Metabolites identified in stool of C57BL/6N mice by positive-mode LC-MS/MS

Stool was collected from C57BL/6N mice that received a control treatment and slept freely. These mice served as the control group in a study of sleep deprivation and stress. Samples were taken at surgery, before the sleep-deprivation period, after stress and at necropsy, and were analysed by untargeted reverse-phase LC-MS/MS. Compounds were named by matching fragment spectra to reference libraries.

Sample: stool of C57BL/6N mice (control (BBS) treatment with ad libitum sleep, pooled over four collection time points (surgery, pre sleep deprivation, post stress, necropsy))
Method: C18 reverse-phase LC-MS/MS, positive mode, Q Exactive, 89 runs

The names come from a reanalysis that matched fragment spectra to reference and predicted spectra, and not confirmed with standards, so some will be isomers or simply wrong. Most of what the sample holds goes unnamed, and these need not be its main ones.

Enterolactone: seen in 85 of 89 runs; Equol: seen in 84 of 89 runs; Lumichrome: seen in 69 of 89 runs; Diferuloylputrescine: seen in 67 of 89 runs; O-Desmethylangolensin: seen in 50 of 89 runs; Lithocholic acid: seen in 49 of 89 runs; Thymine: seen in 48 of 89 runs; Sinapic acid: seen in 47 of 89 runs; Glutamic acid: seen in 43 of 89 runs; Tigogenin: seen in 41 of 89 runs; Riboflavin: seen in 38 of 89 runs; Methionine: seen in 36 of 89 runs; Pantothenic acid: seen in 30 of 89 runs; Tetrahydroharman-3-carboxylic acid: seen in 29 of 89 runs; Glycerophosphocholine: seen in 27 of 89 runs; Diosgenin: seen in 26 of 89 runs; Tyrosyl-proline: seen in 26 of 89 runs; 12-Ketolithocholic acid: seen in 25 of 89 runs; Uracil: seen in 25 of 89 runs; Ketamine: seen in 13 of 89 runs; Dicoumaroylspermidine: seen in 10 of 89 runs; Jasmonic acid: seen in 10 of 89 runs; N1-Acetylspermidine: seen in 10 of 89 runs; Arginine: seen in 9 of 89 runs; FMN: seen in 8 of 89 runs; Trihydroxycholestanoic acid: seen in 8 of 89 runs.
N6-Succinyladenosine: seen in 7 of 89 runs; N-Acetylglucosamine: seen in 6 of 89 runs; Feruloylputrescine: seen in 5 of 89 runs; gamma-Glutamylmethionine: seen in 5 of 89 runs.

Several prominent compounds are products of gut bacteria acting on dietary plant compounds. Enterolactone comes from lignans, and equol and O-desmethylangolensin come from the soy isoflavone daidzein. Lithocholic and 12-ketolithocholic acids are secondary bile acids made by intestinal microbes. Ketamine is an anaesthetic drug, so its detection reflects experimental procedures rather than diet or microbial metabolism. The 89 samples are repeat collections from a smaller number of mice across four time points, not 89 separate animals.